ATHX, Thioredoxin X, chloroplastic in Arabidopsis thaliana

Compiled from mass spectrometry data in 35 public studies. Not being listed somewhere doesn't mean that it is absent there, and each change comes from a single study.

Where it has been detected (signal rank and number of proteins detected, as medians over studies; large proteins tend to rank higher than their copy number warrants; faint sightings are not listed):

• leaf: rank 760 of 2900 (8 studies, middle half 690 to 1000)
• whole plant: rank 1400 of 4800 (4 studies, 580 to 2500)
• seedling: rank 1400 of 4800 (10 studies, middle half 1100 to 1600)
• rosette: rank 1600 of 3800 (3 studies, 900 to 1600)
• seedling (Arabidopsis thaliana with Actinacidiphila cocklensis): rank 1300 of 2400 (1 study)
• shoot: rank 2100 of 6000 (3 studies, 1900 to 2500)
• seedling (Arabidopsis thaliana with Actinacidiphila bryophytorum): rank 1400 of 2400 (1 study)
• leaf epidermis: rank 2000 of 3700 (1 study)
• leaf epidermis (Arabidopsis thaliana with Fusarium graminearum): rank 2200 of 3600 (1 study)
• root: rank 4000 of 7300 (2 studies, 3900 to 4100)
• seed: rank 4800 of 7800 (1 study)

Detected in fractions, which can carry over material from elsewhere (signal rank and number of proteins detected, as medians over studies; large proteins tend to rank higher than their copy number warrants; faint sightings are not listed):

• leaf apoplast, apoplastic fluid: rank 510 of 1800 (1 study)
• leaf apoplast, apoplastic fluid (Arabidopsis thaliana with Albugo laibachii): rank 570 of 2000 (1 study)
• chloroplasts: rank 950 of 3700 (1 study)
• cell suspension culture, soluble fraction: rank 1500 of 6000 (1 study)

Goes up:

• whole seedlings of Arabidopsis thaliana Col-0 grown 3 days in the dark | 24 h white light vs 0 h (etiolated) | 3× (n=3)
• whole seedlings of Arabidopsis thaliana Col-0 grown 3 days in the dark | 48 h white light vs 0 h (etiolated) | 4× (n=3)
• whole seedlings of Arabidopsis thaliana Col-0 grown 3 days in the dark | 72 h white light vs 0 h (etiolated) | 8.3× (n=3)
• whole seedlings of Arabidopsis thaliana Col-0 grown 3 days in the dark | 96 h white light vs 0 h (etiolated) | 9.4× (n=3)
• Arabidopsis thaliana cell suspension cultures | light-grown vs dark-grown | 2.5× (n=4)

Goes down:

• rosette leaves of hydroponically grown Arabidopsis thaliana Col-0 plants | simultaneous copper and iron deficiency vs control | 1.7× (n=4)
• leaves of hydroponically grown Arabidopsis thaliana plants carrying dexamethasone-inducible HvCKX2 (DEX:CKX) | cold (5 °C, 7 days) in the dark vs 20 °C at standard light, both with dexamethasone | 1.6×
• seedlings of Arabidopsis thaliana Col-0 | 150 mM NaCl for 2 days vs untreated, in Col-0 | 3.2× (n=3)
• Arabidopsis thaliana plants | carbon starvation vs control with carbon, in atg5 knockout | 1.8× (n=4)
• Arabidopsis thaliana plants | nitrogen starvation vs control with nitrogen, in atg5 knockout | 1.9× (n=4)
• Arabidopsis thaliana plants | nitrogen starvation vs control with nitrogen, in atg7 knockout | 1.9× (n=4)
• Arabidopsis thaliana plants | carbon starvation vs control with carbon, in atg8 nine-gene mutant | 1.6× (n=4)
• Arabidopsis thaliana plants | nitrogen starvation vs control with nitrogen, in atg8 nine-gene mutant | 2× (n=4)

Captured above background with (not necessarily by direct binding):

• streptavidin-enriched biotinylated proteins from aerial parts of estradiol-induced transgenic Arabidopsis thaliana plants | MKK2-TurboID pull-down vs TurboID alone | quantified only in MKK2-TurboID (n=3)